# Phe-Asp

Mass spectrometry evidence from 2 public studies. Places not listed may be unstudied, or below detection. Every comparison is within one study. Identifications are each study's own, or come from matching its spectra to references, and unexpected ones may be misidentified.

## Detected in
intestinal lumen (Homo sapiens)	1 study
stool (Homo sapiens)	1 study
cecal contents (Mus musculus)	1 study
cecal contents (Mus musculus with Eggerthella lenta)	1 study
large intestine contents (Mus musculus)	1 study
large intestine contents (Mus musculus with Eggerthella lenta)	1 study
small intestine contents (Mus musculus)	1 study
small intestine contents (Mus musculus with Eggerthella lenta)	1 study